# Nuclear mitotic apparatus protein 1 (NUMA1), Chlorocebus sabaeus [A0A0D9QW17]

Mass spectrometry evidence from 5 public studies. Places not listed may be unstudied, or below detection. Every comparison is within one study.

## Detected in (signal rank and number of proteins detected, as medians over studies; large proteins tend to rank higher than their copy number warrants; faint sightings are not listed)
- Vero E6 cells; no. 140 of 5100 (2 studies, 70 to 200)
- Vero E6 cells (Chlorocebus sabaeus with Severe acute respiratory syndrome coronavirus 2); no. 270 of 4300 (4 studies, 69 to 460)
- COS-7 cells; no. 1300 of 7900 (1 study)